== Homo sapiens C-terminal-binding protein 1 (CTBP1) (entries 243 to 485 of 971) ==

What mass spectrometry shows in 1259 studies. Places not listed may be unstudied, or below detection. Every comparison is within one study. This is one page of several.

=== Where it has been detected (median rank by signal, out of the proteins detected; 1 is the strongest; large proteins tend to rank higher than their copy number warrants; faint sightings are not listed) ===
MD55A3 cells: no. 1600 of 7700 (1 study)
pancreatic tumor epithelium: no. 1000 of 3200 (1 study)
92-1 cells: no. 980 of 2900 (1 study)
iPSC-derived microglia: no. 1500 of 6500 (3 studies, 1100 to 1900)
leukemic stem/progenitor cells: no. 1600 of 7800 (1 study)
MOLT-16 cells: no. 1000 of 3400 (1 study)
anterior lens capsule: no. 1300 of 5500 (1 study)
SW48 cells: no. 1100 of 3400 (1 study)
exocrine pancreas: no. 1400 of 5800 (2 studies, 1000 to 1700)
Panc-1 cells: no. 1400 of 5600 (8 studies, middle half 1200 to 1500)
spinal cord: no. 520 of 820 (1 study)
pancreas: no. 1100 of 3600 (6 studies, 770 to 1700)
imBMEP-A cells: no. 1100 of 3500 (1 study)
B-ALL cells: no. 780 of 1800 (1 study)
H460 cells: no. 1300 of 4800 (2 studies, 1100 to 1400)
SH-SY5Y cells: no. 1500 of 7100 (15 studies, middle half 960 to 1700)
stem cell-derived cardiomyocyte aggregates: no. 1200 of 4000 (1 study)
parietal cortex: no. 1100 of 3700 (1 study)
THP-1 cells (Homo sapiens with Semliki Forest virus): no. 1300 of 4900 (1 study)
LS1034 cells: no. 1600 of 7900 (1 study)
mature monocyte-derived dendritic cells (Homo sapiens with human herpesvirus 2): no. 1100 of 3800 (1 study)
T cells: no. 1100 of 3300 (6 studies, 760 to 1600)
Huh7 cells (Homo sapiens with Dengue virus): no. 790 of 1800 (1 study)
SW1710 cells: no. 930 of 2500 (1 study)
UPMM2 cells: no. 1000 of 3000 (1 study)
tumor: no. 1500 of 6200 (1 study)
mobilized peripheral blood CD34+ cells: no. 1700 of 8300 (1 study)
glioblastoma: no. 1100 of 3600 (7 studies, 650 to 3200)
ReN-derived astrocytes: no. 900 of 2300 (1 study)
olfactory neuroepithelial cells: no. 1000 of 2900 (1 study)
MFM223 and MDA-MB-231 cells: no. 1600 of 6900 (1 study)
MOLT-4 cells: no. 1400 of 5600 (2 studies, 1200 to 1600)
SW1990 cells: no. 1600 of 7000 (1 study)
exocrine pancreas parenchyma: no. 940 of 2500 (1 study)
LS174T cells: no. 1300 of 4700 (2 studies)
organotypic epidermis: no. 1500 of 6700 (1 study)
HCT116 cells: no. 1400 of 5300 (33 studies, middle half 1200 to 1800)
adipose tissue mast cells: no. 1000 of 3000 (1 study)
paraganglioma: no. 1100 of 3500 (1 study)
glomeruli: no. 1200 of 4000 (2 studies, 1100 to 1300)
bone marrow mesenchymal progenitor cells: no. 1100 of 3500 (1 study)
MKL-1 cells (Homo sapiens with Merkel cell polyomavirus): no. 1200 of 3900 (1 study)
THP-1 macrophages: no. 1400 of 5500 (7 studies, 930 to 3000)
MOLM-13 cells: no. 1300 of 4800 (4 studies, 500 to 2000)
Capan-2 cells: no. 940 of 2400 (3 studies, 870 to 1700)
dorsal subventricular zone: no. 530 of 770 (1 study)
skin mast cells: no. 1000 of 2900 (1 study)
KGN cells: no. 1200 of 4100 (3 studies, 820 to 1400)
nasal epithelium ALI culture: no. 1300 of 4300 (1 study)
DAOY cells: no. 1500 of 5900 (2 studies, 1200 to 1800)
T24 cells: no. 1500 of 5700 (3 studies, 1400 to 2900)
pancreatic neuroendocrine neoplasm: no. 1600 of 7000 (1 study)
UPMD2 cells: no. 1100 of 3200 (1 study)
LM3 cells: no. 1400 of 5300 (1 study)
mature monocyte-derived dendritic cells: no. 1200 of 3800 (1 study)
melanoma: no. 1700 of 7300 (3 studies, 1500 to 1900)
hESC-derived organoids: no. 1700 of 7200 (1 study)
HSB-2 cells: no. 1100 of 3300 (1 study)
colon: no. 1300 of 4300 (8 studies, middle half 1200 to 1500)
synovial fibroblasts: no. 1500 of 6000 (1 study)
HLE-B3 cells: no. 1300 of 4600 (1 study)
cardiac organoids: no. 1400 of 5200 (2 studies, 1300 to 1500)
hTERT-BJ-5ta fibroblasts: no. 950 of 2300 (1 study)
143B cells: no. 1300 of 4500 (1 study)
CFPAC-1 cells: no. 920 of 2200 (2 studies, 840 to 1000)
SF188 cells: no. 1000 of 2800 (1 study)
MCF-7 cells: no. 1400 of 5000 (27 studies, middle half 1100 to 2000)
nasal epithelium ALI culture (Homo sapiens with Severe acute respiratory syndrome coronavirus 2): no. 1300 of 4300 (1 study)
low-grade serous ovarian carcinoma cell lines: no. 1500 of 5500 (1 study)
dermal microvascular endothelial cells: no. 1600 of 6700 (2 studies, 1200 to 2100)
RD cells: no. 1700 of 7700 (2 studies, 1600 to 1800)
monocyte-derived mature dendritic cells (Homo sapiens with Human alphaherpesvirus 2): no. 1200 of 3900 (1 study)
colon goblet cells: no. 1600 of 6800 (1 study)
hepatic stellate cells: no. 1600 of 6400 (1 study)
epithelium overlying fibroblastic foci: no. 1000 of 2500 (1 study)
pancreatic duct-like organoids: no. 1400 of 5200 (2 studies, 1200 to 1600)
DU145 cells: no. 1600 of 6200 (2 studies, 1200 to 1900)
cholangiocytes: no. 1700 of 7500 (1 study)
monocyte-derived mature dendritic cells: no. 1200 of 3900 (1 study)
KYSE-270 cells: no. 1800 of 8300 (1 study)
honeycomb cyst airway: no. 1200 of 3500 (1 study)
endothelial cells: no. 1300 of 4300 (1 study)
A375 cells: no. 1500 of 5900 (14 studies, middle half 1200 to 2100)
glioblastoma tumor: no. 1100 of 3100 (1 study)
MCF10A cells: no. 1500 of 5600 (9 studies, middle half 1100 to 1500)
A375R cells: no. 1500 of 5600 (1 study)
left atrium: no. 1500 of 5300 (1 study)
iPSC-derived cardiomyocytes: no. 1400 of 4600 (8 studies, middle half 1100 to 1500)
HEK293 Flp-In cells: no. 1900 of 8400 (1 study)
giant cell tumor of bone cells: no. 1700 of 7000 (1 study)
HEK293T cells (Homo sapiens with Severe acute respiratory syndrome coronavirus 2): no. 1500 of 5200 (1 study)
H441 cells: no. 1800 of 7600 (3 studies, 750 to 2500)
THP-1 cells: no. 1400 of 4600 (18 studies, middle half 1100 to 1700)
SeAx cells: no. 1200 of 3500 (1 study)
adrenal gland: no. 1600 of 6300 (3 studies, 810 to 1600)
cartilage chondrocytes: no. 1100 of 3100 (1 study)
CD8+ T cells: no. 1000 of 2600 (3 studies, 790 to 1100)
SW480 cells: no. 1700 of 6700 (8 studies, middle half 1400 to 2300)
telencephalic organoids: no. 1600 of 5900 (1 study)
induced pluripotent stem cells: no. 1800 of 7300 (16 studies, middle half 1200 to 2500)
skin-derived mast cells: no. 1300 of 4100 (1 study)
HPAC cells: no. 1000 of 2400 (3 studies)
KMS-34 cells: no. 1400 of 4700 (1 study)
valve interstitial cells: no. 1800 of 7600 (1 study)
OCI-AML3 cells: no. 1400 of 4300 (3 studies, 1100 to 1600)
MDA-MB-231 cells: no. 1400 of 4700 (33 studies, middle half 1200 to 1900)
astrocytes: no. 1300 of 4000 (3 studies, 1200 to 1900)
Kasumi-1 cells: no. 1500 of 5200 (2 studies, 890 to 2100)
kidney tubular epithelial cells: no. 2000 of 9200 (1 study)
lung tumor: no. 1400 of 4700 (5 studies, 1100 to 1600)
CD8+ T cell clones: no. 1100 of 2800 (1 study)
SK-MEL-147 cells: no. 1900 of 8000 (1 study)
synovial membrane: no. 1700 of 7000 (1 study)
U937 cells: no. 1500 of 5400 (6 studies, 880 to 2200)
HepAD38 cells: no. 1400 of 4400 (1 study)
SK-MEL-2 cells: no. 1900 of 8000 (1 study)
SUIT-2 cells: no. 950 of 2100 (1 study)
HEK293 cells: no. 1600 of 5900 (45 studies, middle half 1400 to 2000)
urinary bladder: no. 1400 of 4600 (1 study)
Panc 10.05 cells: no. 1500 of 5500 (1 study)
ovary: no. 1300 of 3600 (2 studies, 1100 to 1400)
RT-112 cells: no. 1100 of 2600 (2 studies, 720 to 1400)
Hs68 cells: no. 710 of 1200 (1 study)
SK-N-BE(2)-C cells: no. 1400 of 4700 (1 study)
HEK293T cells: no. 1600 of 5500 (41 studies, middle half 1200 to 2100)
KURAMOCHI cells: no. 1500 of 5100 (1 study)
NB1 cells: no. 1900 of 8300 (2 studies, 1300 to 2500)
prostate cancer cells: no. 1900 of 8400 (2 studies, 1100 to 2700)
CuFi-5 cells: no. 1300 of 3700 (1 study)
internal thoracic artery endothelial cells: no. 1200 of 3000 (1 study)
HAP1 cells: no. 1800 of 7000 (10 studies, middle half 1200 to 2500)
ARPE-19 cells: no. 1700 of 6600 (2 studies)
dental pulp stem cells: no. 1400 of 4400 (1 study)
NCI-H1568 cells: no. 1800 of 7200 (1 study)
SaOS-2 cells: no. 1800 of 7000 (1 study)
SK-N-BE(2) cells (Homo sapiens with Human alphaherpesvirus 3): no. 1600 of 5600 (1 study)
BT40 cells: no. 1500 of 4600 (1 study)
neural stem cell spheroids: no. 1100 of 2600 (1 study)
HepG2 cells: no. 1600 of 5800 (21 studies, middle half 1400 to 2100)
HUVEC: no. 1700 of 6300 (6 studies, 1100 to 3100)
Expi293F cells: no. 1300 of 3400 (1 study)
umbilical vein endothelial cells: no. 1400 of 4100 (6 studies, 840 to 2200)
differentiated neurons: no. 1200 of 3200 (1 study)
NT2-D1 cells: no. 1500 of 4800 (1 study)
trigeminal ganglion: no. 1000 of 2300 (1 study)
N/TERT keratinocytes: no. 1500 of 4700 (1 study)
OE33 cells: no. 1500 of 4600 (2 studies, 940 to 2000)
monocyte-derived mature dendritic cells (Homo sapiens with Human alphaherpesvirus 1): no. 1400 of 3900 (1 study)
fibroblastic foci: no. 980 of 2000 (2 studies, 830 to 1100)
skeletal muscle fibers: no. 1100 of 2300 (4 studies, 660 to 1700)
medulla oblongata: no. 1200 of 2900 (1 study)
air-liquid interface bronchial epithelial cultures (Homo sapiens with Rhinovirus C): no. 970 of 1900 (1 study)
DKFZ-BT66 cells: no. 1700 of 5700 (1 study)
OMM2.3 cells: no. 1300 of 3300 (1 study)
HaCaT cells: no. 1700 of 5800 (5 studies, 1200 to 3100)
RPE1 cells: no. 1400 of 3800 (4 studies, 730 to 1700)
SK-N-SH cells: no. 1300 of 3300 (1 study)
intrahepatic cholangiocarcinoma cell lines: no. 1200 of 2700 (1 study)
HCT-15 cells: no. 1700 of 5900 (2 studies, 1000 to 2400)
colorectal cancer organoid cells: no. 1500 of 4700 (2 studies, 970 to 2100)
QH cells: no. 1300 of 3500 (1 study)
PEER cells: no. 1300 of 3400 (1 study)
Huh7 cells: no. 1900 of 7200 (11 studies, middle half 1100 to 2300)
Ewing sarcoma xenograft tumors (Homo sapiens with Mus musculus): no. 1700 of 5600 (1 study)
HPDE cells: no. 1100 of 2500 (1 study)
A549 cells (Homo sapiens with Influenza B virus): no. 1600 of 5300 (1 study)
neuroepithelial stem cells: no. 1300 of 3200 (1 study)
embryonic stem cells: no. 1900 of 7100 (6 studies, 800 to 3000)
astrocytes (Homo sapiens with Human immunodeficiency virus 1 with Severe acute respiratory syndrome coronavirus 2): no. 1700 of 5600 (1 study)
Huh7 cells (Homo sapiens with Severe acute respiratory syndrome coronavirus 2): no. 1700 of 5900 (2 studies, 1200 to 2300)
NCI-H2030 cells: no. 1800 of 6500 (2 studies, 1300 to 2400)
meninges: no. 1200 of 2800 (2 studies)
AMO-1 cells: no. 1700 of 5300 (1 study)
mitral valve: no. 1200 of 3000 (1 study)
stem cell-derived cerebral organoids: no. 1700 of 5600 (1 study)
WM239A cells: no. 1900 of 7200 (1 study)
NCI-H929 cells: no. 2100 of 8500 (1 study)
dermis: no. 1200 of 2500 (2 studies, 760 to 1600)
lung: no. 1600 of 4700 (7 studies, 1200 to 2200)
high-grade glioma: no. 1400 of 3500 (2 studies, 1200 to 1600)
SK-OV-3 cells: no. 1500 of 4400 (4 studies, 1100 to 2000)
SK-MEL-28 cells: no. 2000 of 7000 (2 studies, 1600 to 2300)
BxPC-3 cells: no. 1400 of 3300 (3 studies, 1200 to 1400)
MUTZ-3 cells: no. 1500 of 4200 (1 study)
SK-N-SH cells (Homo sapiens with Japanese encephalitis virus): no. 1300 of 3200 (1 study)
breast tumor: no. 1400 of 3700 (8 studies, middle half 1100 to 1500)
MIA PaCa-2 cells: no. 1700 of 5200 (11 studies, middle half 1400 to 2000)
mature monocyte-derived dendritic cells (Homo sapiens with human herpesvirus 1): no. 1400 of 3800 (1 study)
brainstem: no. 1500 of 4000 (1 study)
IMR-32 cells: no. 1300 of 3200 (1 study)
pancreatic β-like cell spheroids: no. 1100 of 2400 (1 study)
MEG-01 cells: no. 2000 of 7300 (2 studies, 2000 to 2100)
bone marrow mesenchymal stem cells: no. 1800 of 5500 (2 studies, 1600 to 1900)
NCI-H1650 cells: no. 1400 of 3300 (1 study)
kidney cortex: no. 1400 of 3600 (2 studies, 420 to 2400)
K562 cells: no. 1800 of 5900 (24 studies, middle half 1500 to 2300)
bone marrow plasma cells: no. 1700 of 4900 (2 studies, 1200 to 2100)
Caco-2 cells: no. 1700 of 4900 (6 studies, 1100 to 3000)
pancreatic tumor: no. 1700 of 5100 (4 studies, 1400 to 2100)
OE19 cells: no. 1400 of 3200 (1 study)
iPS cells: no. 1400 of 3400 (5 studies, 1100 to 1700)
HFF-1 cells: no. 1600 of 4700 (4 studies, 930 to 2000)
SK-N-SH cells (Homo sapiens with West Nile virus): no. 1400 of 3200 (1 study)
NCM460 cells: no. 880 of 1300 (1 study)
pancreatic stellate cells: no. 1600 of 4200 (1 study)
AC16 cells: no. 1900 of 6500 (2 studies, 1800 to 2100)
head and neck squamous cell carcinoma tumor: no. 2300 of 9200 (1 study)
aortic endothelial cells: no. 1900 of 6100 (2 studies, 1200 to 2500)
skin: no. 1400 of 3600 (8 studies, middle half 1200 to 1700)
seminal vesicle: no. 1000 of 1800 (1 study)
HPAF-II cells: no. 1200 of 2700 (3 studies, 1100 to 1300)
skin organoid epidermis: no. 2000 of 7100 (1 study)
Ramos cells: no. 1800 of 5500 (4 studies, 1400 to 2100)
HMEC-1 cells: no. 1400 of 3300 (1 study)
T-REx-293 cells: no. 2000 of 7100 (2 studies, 1600 to 2400)
placental villi (Homo sapiens with Zika virus): no. 1400 of 3200 (1 study)
hepatocyte-like cells: no. 1400 of 3300 (1 study)
HGEK-16 gingival keratinocytes (Homo sapiens with Aggregatibacter aphrophilus with Aggregatibacter actinomycetemcomitans): no. 1400 of 3300 (1 study)
motor cortex: no. 1300 of 3000 (1 study)
THP-1 cells (Homo sapiens with Mycobacterium marinum): no. 1300 of 3100 (1 study)
COR-L24 cells: no. 2200 of 8500 (1 study)
DKFZ-BT40 cells: no. 1800 of 5600 (1 study)
nasal mucosa: no. 1500 of 4000 (1 study)
hepatocytes: no. 1600 of 4300 (6 studies, 1400 to 2100)
A549 cells (Homo sapiens with Influenza A virus): no. 2100 of 7100 (4 studies, 1500 to 5200)
skin fibroblasts: no. 1500 of 3900 (8 studies, middle half 1400 to 1700)
BLM cells: no. 2200 of 7700 (1 study)
white matter: no. 1400 of 3100 (4 studies, 680 to 1600)
Huh7 cells (Homo sapiens with Zika virus): no. 1000 of 1800 (1 study)
type 2 skeletal muscle fibers: no. 1100 of 1900 (1 study)
colon mucosa: no. 1500 of 3700 (4 studies, 1300 to 1700)
myotubes: no. 1400 of 3500 (2 studies)
T47D cells: no. 1600 of 4300 (8 studies, middle half 1400 to 2300)
N/TERT-1 keratinocytes: no. 2100 of 6900 (1 study)
pancreatic tumor stroma: no. 1100 of 1900 (1 study)
NCI-H1975 cells: no. 1800 of 5500 (2 studies, 1700 to 2000)
UPMM3 cells: no. 1400 of 3200 (1 study)
urothelial tumoroids: no. 1500 of 3800 (1 study)
RPMI-8226 cells: no. 2000 of 6200 (2 studies, 1800 to 2100)
skeletal muscle: no. 1400 of 3000 (9 studies, middle half 1200 to 1500)
HGEK-16 gingival keratinocytes: no. 1400 of 3100 (1 study)
Huh7 cells (Homo sapiens with Poliovirus): no. 1100 of 1800 (1 study)
H1975 cells: no. 1400 of 3000 (1 study)